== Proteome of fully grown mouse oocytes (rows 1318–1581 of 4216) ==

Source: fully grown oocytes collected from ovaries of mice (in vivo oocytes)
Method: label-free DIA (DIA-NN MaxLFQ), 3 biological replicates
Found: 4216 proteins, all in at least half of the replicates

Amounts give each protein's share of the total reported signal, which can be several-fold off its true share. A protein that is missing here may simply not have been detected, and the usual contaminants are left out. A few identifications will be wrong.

gene_name	description	abundance (ppm)	seen_in
Rap2b	Ras-related protein Rap-2b	52	3/3
Cab39	Calcium-binding protein 39	52	3/3
Tfam	Transcription factor A, mitochondrial	52	3/3
Rbpms2	RNA binding protein with multiple splicing 2	52	3/3
Syap1	Synapse-associated protein 1	51	3/3
Actr1a	Alpha-centractin	51	3/3
Naprt	Nicotinate phosphoribosyltransferase	51	3/3
Adprh	ADP-ribosylhydrolase ARH1	51	3/3
Fam151a	Protein FAM151A	51	3/3
Mlf2	Myeloid leukemia factor 2	51	3/3
Itga6	Integrin alpha-6	51	3/3
Decr1	2,4-dienoyl-CoA reductase [(3E)-enoyl-CoA-producing], mitochondrial	51	3/3
Atg3	Ubiquitin-like-conjugating enzyme ATG3	51	3/3
Gnaq	Guanine nucleotide-binding protein G(q) subunit alpha	51	3/3
RtcA	RNA 3'-terminal phosphate cyclase	51	3/3
Vti1a	Vesicle transport through interaction with t-SNAREs homolog 1A	51	3/3
Fermt2	Fermitin family homolog 2	51	3/3
Rpe	Ribulose-phosphate 3-epimerase	51	3/3
Hectd3	E3 ubiquitin-protein ligase HECTD3	50	3/3
Heph	Hephaestin	50	3/3
Reep2	Receptor expression-enhancing protein 2	50	3/3
Fxr2	FMR1 autosomal homolog 2	50	3/3
Pramel25	PRAME like 25	50	3/3
Dera	Deoxyribose-phosphate aldolase	50	3/3
Apoa1	Apolipoprotein A-I	50	3/3
Sacm1l	Phosphatidylinositol-3-phosphatase SAC1	50	3/3
Gna13	Guanine nucleotide-binding protein subunit alpha-13	50	3/3
Ttk	Dual specificity protein kinase TTK	50	3/3
Sh3gl1	Endophilin-A2	49	3/3
Dnmt3a	DNA (cytosine-5)-methyltransferase 3A	49	3/3
Rps16	Small ribosomal subunit protein uS9	49	3/3
Ndrg4	Protein NDRG4	49	2/3
Eif3e	Eukaryotic translation initiation factor 3 subunit E	49	3/3
Usp4	Ubiquitin carboxyl-terminal hydrolase 4	49	3/3
Hdac2	Histone deacetylase 2	49	3/3
Lrrc59	Leucine-rich repeat-containing protein 59	49	3/3
Rps15	Small ribosomal subunit protein uS19	49	2/3
Prr5l	Proline-rich protein 5-like	49	3/3
Dcaf1	DDB1- and CUL4-associated factor 1	49	3/3
Tbc1d1	TBC1 domain family member 1	49	3/3
Mta3	Metastasis-associated protein MTA3	49	3/3
Map2k2	Dual specificity mitogen-activated protein kinase kinase 2	49	3/3
Rabgap1	Rab GTPase-activating protein 1	49	3/3
Armc8	Armadillo repeat-containing protein 8	49	3/3
Ptpn6	Tyrosine-protein phosphatase non-receptor type 6	49	3/3
Ppm1h	Protein phosphatase 1H	49	3/3
Mocs2	Molybdopterin synthase catalytic subunit	49	3/3
Echdc1	Ethylmalonyl-CoA decarboxylase	48	3/3
Cpsf2	Cleavage and polyadenylation specificity factor subunit 2	48	3/3
Pgam1	Phosphoglycerate mutase 1	48	3/3
Mlec	Malectin	48	3/3
Uqcc1	Ubiquinol-cytochrome c reductase complex assembly factor 1	48	3/3
Igf2r	Cation-independent mannose-6-phosphate receptor	48	3/3
Ndufa9	NADH dehydrogenase [ubiquinone] 1 alpha subcomplex subunit 9, mitochondrial	48	3/3
Ube2o	(E3-independent) E2 ubiquitin-conjugating enzyme UBE2O	48	3/3
Hnrnph2	Heterogeneous nuclear ribonucleoprotein H2	48	3/3
Atp6ap1	V-type proton ATPase subunit S1	48	3/3
Rpl3	Large ribosomal subunit protein uL3	48	3/3
Pfdn6	Prefoldin subunit 6	48	3/3
Rbbp4	Histone-binding protein RBBP4	48	3/3
Mink1	Misshapen-like kinase 1	48	3/3
Eci1	Enoyl-CoA delta isomerase 1, mitochondrial	48	3/3
Prkag1	5'-AMP-activated protein kinase subunit gamma-1	47	3/3
Ube2g1	Ubiquitin-conjugating enzyme E2 G1	47	3/3
Arrdc1	Arrestin domain-containing protein 1	47	3/3
Hmbs	Porphobilinogen deaminase	47	3/3
Naa15	N-alpha-acetyltransferase 15, NatA auxiliary subunit	47	3/3
Vars1	Valine--tRNA ligase	47	3/3
Txnl1	Thioredoxin-like protein 1	47	3/3
Dusp12	Dual specificity protein phosphatase 12	47	3/3
Eps15l1	Epidermal growth factor receptor substrate 15-like 1	47	3/3
Ufsp2	Ufm1-specific protease 2	47	3/3
Tm9sf4	Transmembrane 9 superfamily member 4	47	3/3
Ttc1	Tetratricopeptide repeat protein 1	47	3/3
Pttg1ip	Pituitary tumor-transforming gene 1 protein-interacting protein	47	2/3
Clcn5	H(+)/Cl(-) exchange transporter 5	47	3/3
Mars1	Methionine--tRNA ligase, cytoplasmic	46	3/3
Ndufaf4	NADH dehydrogenase [ubiquinone] 1 alpha subcomplex assembly factor 4	46	3/3
Rbmxl2		46	3/3
Mtch1	Mitochondrial carrier homolog 1	46	3/3
Rab9a	Ras-related protein Rab-9A	46	3/3
Srp72	Signal recognition particle subunit SRP72	46	3/3
Nedd1	Protein NEDD1	46	3/3
Macf1	Actin cross-linking family 7	46	3/3
Nup214	Nuclear pore complex protein Nup214	46	3/3
Smap1	Stromal membrane-associated protein 1	46	3/3
Dop1b	Protein DOP1B	46	3/3
Ubap2	Ubiquitin-associated protein 2	46	3/3
Mtss1	Protein MTSS 1	46	3/3
Yars1	Tyrosine--tRNA ligase, cytoplasmic	46	3/3
Etfdh	Electron transfer flavoprotein-ubiquinone oxidoreductase, mitochondrial	46	3/3
Arhgap28	Rho GTPase-activating protein 28	46	3/3
Rgn	Regucalcin	46	3/3
Pafah1b3	Platelet-activating factor acetylhydrolase IB subunit alpha1	46	2/3
Mthfsl	5-formyltetrahydrofolate cyclo-ligase	45	3/3
Rps10	Small ribosomal subunit protein eS10	45	3/3
Eif4b	Eukaryotic translation initiation factor 4B	45	3/3
Snrpa1	U2 small nuclear ribonucleoprotein A'	45	3/3
Eps15	Epidermal growth factor receptor substrate 15	45	3/3
Fscn1	Fascin	45	3/3
Nolc1	Nucleolar and coiled-body phosphoprotein 1	45	3/3
Farsa	Phenylalanine--tRNA ligase alpha subunit	45	3/3
Faah	Fatty-acid amide hydrolase 1	45	3/3
Tsn	Translin	45	3/3
Ywhag	14-3-3 protein gamma	44	3/3
Pafah1b2	Platelet-activating factor acetylhydrolase IB subunit alpha2	44	2/3
Hook3	Protein Hook homolog 3	44	3/3
Ap3b1	AP-3 complex subunit beta-1	44	3/3
Tollip	Toll-interacting protein	44	3/3
Wdr18	WD repeat-containing protein 18	44	3/3
Tmem106c	Transmembrane protein 106C	44	3/3
Hspa1b/Hspa1a	Heat shock 70 kDa protein 1B	44	3/3
Fkbp5	Peptidyl-prolyl cis-trans isomerase FKBP5	44	3/3
Atp1b1	Sodium/potassium-transporting ATPase subunit beta-1	44	3/3
Tpm4	Tropomyosin alpha-4 chain	44	3/3
Fbxo38	F-box only protein 38	44	3/3
Snx1	Sorting nexin-1	44	3/3
Thg1l	Probable tRNA(His) guanylyltransferase	44	3/3
Nudcd2	NudC domain-containing protein 2	44	3/3
Stau2	Double-stranded RNA-binding protein Staufen homolog 2	44	3/3
Kyat3	Kynurenine--oxoglutarate transaminase 3	44	3/3
Nup205	Nucleoporin 205	44	3/3
Patl2	Protein PAT1 homolog 2	44	3/3
Stxbp2	Syntaxin-binding protein 2	43	3/3
Sf3b1	Splicing factor 3B subunit 1	43	3/3
Emc1	ER membrane protein complex subunit 1	43	3/3
Tbcc	Tubulin-specific chaperone C	43	3/3
Peak1	Inactive tyrosine-protein kinase PEAK1	43	3/3
Pex1	Peroxisomal ATPase PEX1	43	3/3
Eif4a3	Eukaryotic initiation factor 4A-III	43	3/3
Coq9	Ubiquinone biosynthesis protein COQ9, mitochondrial	43	2/3
Ube2l3	Ubiquitin-conjugating enzyme E2 L3	43	3/3
Eif2b3	Translation initiation factor eIF2B subunit gamma	43	3/3
Vtn	Vitronectin	43	3/3
Cnot2	CCR4-NOT transcription complex subunit 2	43	3/3
Dab2	Disabled homolog 2	43	3/3
Zwilch	Protein zwilch homolog	43	3/3
Lmna	Prelamin-A/C	43	3/3
Psmb5	Proteasome subunit beta type-5	42	3/3
Tom1l2	TOM1-like protein 2	42	3/3
Erich5	Glutamate-rich protein 5	42	3/3
Dctn1	Dynactin subunit 1	42	3/3
Pole4	DNA polymerase epsilon subunit 4	42	3/3
Smim20	Small integral membrane protein 20	42	3/3
Gtf2b	Transcription initiation factor IIB	42	3/3
Txlna	Alpha-taxilin	42	3/3
Haus4	HAUS augmin-like complex subunit 4	42	3/3
Wasf2	Actin-binding protein WASF2	42	3/3
Usp47	Ubiquitin carboxyl-terminal hydrolase 47	42	3/3
Nsun2	RNA cytosine C(5)-methyltransferase NSUN2	42	3/3
Mtfr1l	Mitochondrial fission regulator 1-like	42	3/3
Metap2	Methionine aminopeptidase 2	42	3/3
Spag1	Sperm-associated antigen 1	42	3/3
Chmp7	Charged multivesicular body protein 7	42	3/3
Stk31	Serine/threonine-protein kinase 31	42	3/3
Impa1	Inositol-1-monophosphatase	42	3/3
Rpl35a	Large ribosomal subunit protein eL33	42	3/3
Fhip1a	FHF complex subunit HOOK-interacting protein 1A	42	3/3
Ift22	Intraflagellar transport protein 22 homolog	42	3/3
Rcc2	Protein RCC2	42	3/3
Ufd1	Ubiquitin recognition factor in ER-associated degradation protein 1	42	3/3
Sf3a3	Splicing factor 3A subunit 3	42	3/3
Fadd	FAS-associated death domain protein	41	3/3
Pcyt1a	Choline-phosphate cytidylyltransferase A	41	3/3
Fbxo9	F-box only protein 9	41	3/3
Ndufaf5	Arginine-hydroxylase NDUFAF5, mitochondrial	41	3/3
Sec23ip	SEC23-interacting protein	41	3/3
Stam2	Signal transducing adapter molecule 2	41	3/3
Smc2	Structural maintenance of chromosomes protein 2	41	3/3
Nek3	Serine/threonine-protein kinase Nek3	41	3/3
Cops8	COP9 signalosome complex subunit 8	41	3/3
Zw10	Centromere/kinetochore protein zw10 homolog	41	3/3
Cd2bp2	CD2 antigen cytoplasmic tail-binding protein 2	41	3/3
Nploc4	Nuclear protein localization protein 4 homolog	41	3/3
Csnk1e	Casein kinase I isoform epsilon	41	3/3
Bscl2	Seipin	41	3/3
Efcab14	EF-hand calcium binding domain 14	41	3/3
Dnajc10	DnaJ homolog subfamily C member 10	41	3/3
Acadl	Long-chain specific acyl-CoA dehydrogenase, mitochondrial	41	3/3
Rpl28	Large ribosomal subunit protein eL28	41	3/3
Ndufa5	NADH dehydrogenase [ubiquinone] 1 alpha subcomplex subunit 5	41	3/3
Anapc1	Anaphase-promoting complex subunit 1	41	3/3
Commd3	COMM domain-containing protein 3	41	3/3
Glo1	Lactoylglutathione lyase	41	3/3
Drg1	Developmentally-regulated GTP-binding protein 1	41	3/3
Ddx42	ATP-dependent RNA helicase DDX42	41	3/3
Yars2	Tyrosine--tRNA ligase, mitochondrial	40	3/3
Pxmp2	Peroxisomal membrane protein 2	40	3/3
Fdxr	NADPH:adrenodoxin oxidoreductase, mitochondrial	40	3/3
Pkp4	Plakophilin-4	40	3/3
Umps	Uridine 5'-monophosphate synthase	40	3/3
Aldh16a1	Aldehyde dehydrogenase family 16 member A1	40	3/3
Cab39l	Calcium-binding protein 39-like	40	3/3
Samm50	Sorting and assembly machinery component 50 homolog	40	3/3
Lsm8	U6 snRNA-associated Sm-like protein LSm8	40	3/3
Hnrnpul2	Heterogeneous nuclear ribonucleoprotein U-like protein 2	40	3/3
Atg7	Ubiquitin-like modifier-activating enzyme ATG7	40	3/3
Hspa1l	Heat shock 70 kDa protein 1-like	40	3/3
Psmd10	26S proteasome non-ATPase regulatory subunit 10	40	3/3
Fmr1	Fragile X messenger ribonucleoprotein 1	40	3/3
Dclk1	non-specific serine/threonine protein kinase	40	3/3
Tsfm	Elongation factor Ts, mitochondrial	40	3/3
Elac2	Zinc phosphodiesterase ELAC protein 2	40	3/3
Eef1e1	Eukaryotic translation elongation factor 1 epsilon-1	40	3/3
Wbp2	WW domain-binding protein 2	39	3/3
Rfc5	Replication factor C subunit 5	39	3/3
Col6a6	Collagen alpha-6(VI) chain	39	3/3
Nup98	Nuclear pore complex protein Nup98-Nup96	39	3/3
Pacs1	Phosphofurin acidic cluster sorting protein 1	39	3/3
Pex6	Peroxisomal ATPase PEX6	39	3/3
Ndufaf3	NADH dehydrogenase [ubiquinone] 1 alpha subcomplex assembly factor 3	39	3/3
Lars2	Probable leucine--tRNA ligase, mitochondrial	39	3/3
Pik3c3	Phosphatidylinositol 3-kinase catalytic subunit type 3	39	3/3
Ncapg	Non-SMC condensin I complex, subunit G	39	3/3
Gm20521	Bcl-2-like protein 2	39	3/3
Ppp2cb/Ppp2ca	Serine/threonine-protein phosphatase 2A catalytic subunit beta isoform	39	3/3
Cutc	Copper homeostasis protein cutC homolog	39	3/3
Lsm4	U6 snRNA-associated Sm-like protein LSm4	39	3/3
Cpsf3	Cleavage and polyadenylation specificity factor subunit 3	39	3/3
Entpd2	Ectonucleoside triphosphate diphosphohydrolase 2	39	3/3
Ttc38	Tetratricopeptide repeat protein 38	39	3/3
Mon2	Protein MON2 homolog	38	3/3
Slc30a9	Proton-coupled zinc antiporter SLC30A9, mitochondrial	38	3/3
Slc25a1	Tricarboxylate transport protein, mitochondrial	38	3/3
P3h1	Prolyl 3-hydroxylase 1	38	3/3
Arfgef1	Brefeldin A-inhibited guanine nucleotide-exchange protein 1	38	3/3
Prxl2a	Peroxiredoxin-like 2A	38	3/3
Eif4g3	Eukaryotic translation initiation factor 4 gamma, 3	38	3/3
Ppa1	Inorganic pyrophosphatase	38	3/3
Nup62	Nuclear pore glycoprotein p62	38	3/3
Tmed7	Transmembrane emp24 domain-containing protein 7	38	2/3
Pfkp	ATP-dependent 6-phosphofructokinase, platelet type	38	3/3
Surf1	SURF1-like protein	38	3/3
Ppp6r3	Serine/threonine-protein phosphatase 6 regulatory subunit 3	38	3/3
Rab3ip	RAB3A interacting protein	38	3/3
Zar1	Zygote arrest protein 1	38	3/3
Eml4	Echinoderm microtubule-associated protein-like 4	38	3/3
Ubxn2b	UBX domain-containing protein 2B	38	3/3
Sbds	Ribosome maturation protein SBDS	38	3/3
Mapk1	Mitogen-activated protein kinase 1	38	3/3
Gcc2	GRIP and coiled-coil domain-containing protein 2	38	3/3
Htatsf1	17S U2 SnRNP complex component HTATSF1	38	3/3
Atp1b3	Sodium/potassium-transporting ATPase subunit beta-3	38	3/3
Cd9	CD9 antigen	38	3/3
Bicd2	Protein bicaudal D homolog 2	38	3/3
Adam10	Disintegrin and metalloproteinase domain-containing protein 10	38	3/3
Drg2	Developmentally-regulated GTP-binding protein 2	38	3/3
Golga4	Golgin subfamily A member 4	38	3/3
Tmem43	Transmembrane protein 43	38	3/3
Smarcb1	SWI/SNF-related matrix-associated actin-dependent regulator of chromatin subfamily B member 1	38	3/3
Ubr3	E3 ubiquitin-protein ligase UBR3	38	3/3
Ndufv1	NADH dehydrogenase [ubiquinone] flavoprotein 1, mitochondrial	37	3/3
Fbxo3	F-box only protein 3	37	3/3
Farsb	Phenylalanine--tRNA ligase beta subunit	37	3/3
Septin7	Septin	37	3/3
Msrb3	Methionine-R-sulfoxide reductase B3, mitochondrial	37	3/3
Slc39a6	Zinc transporter ZIP6	37	3/3
Skic2	Superkiller complex protein 2	37	3/3
Ubxn1	UBX domain-containing protein 1	37	3/3
Cpne1	Copine-1	37	3/3
Sdf2l1	Stromal cell-derived factor 2-like protein 1	37	3/3
Selenoo	Protein adenylyltransferase SelO, mitochondrial	37	3/3
Sec16a	Protein transport protein Sec16A	37	3/3
Hpcal1	Hippocalcin-like protein 1	37	3/3